Arabidopsis thaliana YTH domain-containing protein ECT4 (ECT4)

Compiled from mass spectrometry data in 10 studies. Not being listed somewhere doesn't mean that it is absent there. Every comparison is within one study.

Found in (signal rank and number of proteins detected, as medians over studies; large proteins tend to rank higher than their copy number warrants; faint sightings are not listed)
mature pollen | #1700 of 3700 (1 study)
whole plant | #3800 of 10000 (1 study)
seedling | #2900 of 5800 (3 studies, 2100 to 2900)
cell suspension culture | #2800 of 4800 (1 study)
seed | #5000 of 7800 (1 study)

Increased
ciaf1-1 mutant vs wild type Col-0 [leaves of mature rosette of Arabidopsis thaliana]: 1.4-fold (n=2)

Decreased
carbon starvation vs control with carbon [Arabidopsis thaliana Col-0 plants]: quantified only in control (n=4)
carbon starvation vs control with carbon, in atg7 knockout [Arabidopsis thaliana plants]: quantified only in atg7 control (n=4)

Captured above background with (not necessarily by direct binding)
tagged bait pull-down vs empty vector pull-down [TAP pull-downs from Arabidopsis thaliana cell cultures]: 5.5-fold (n=3)